**Os11g0199700 (Os11g0199700 protein) in Oryza sativa [Q0IU14]**

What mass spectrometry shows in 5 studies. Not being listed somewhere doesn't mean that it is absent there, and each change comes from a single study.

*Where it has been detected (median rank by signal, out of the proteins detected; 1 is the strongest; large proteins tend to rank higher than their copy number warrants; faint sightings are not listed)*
  seedling  #1800 of 4200 (1 study)
  cultured cells  #1300 of 1900 (1 study)
  leaf  #5500 of 7800 (3 studies, 2500 to 7200)